Ursodiol

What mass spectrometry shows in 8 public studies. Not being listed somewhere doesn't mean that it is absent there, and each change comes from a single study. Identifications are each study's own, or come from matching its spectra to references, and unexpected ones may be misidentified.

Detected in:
- blood plasma (Homo sapiens) — 3 studies
- eggs (Aedes albopictus) — 1 study
- pancreatic cyst fluid (Homo sapiens) — 1 study
- blood plasma (Mus musculus) — 1 study
- placenta (Mus musculus) — 1 study
- blood plasma (Rattus norvegicus) — 1 study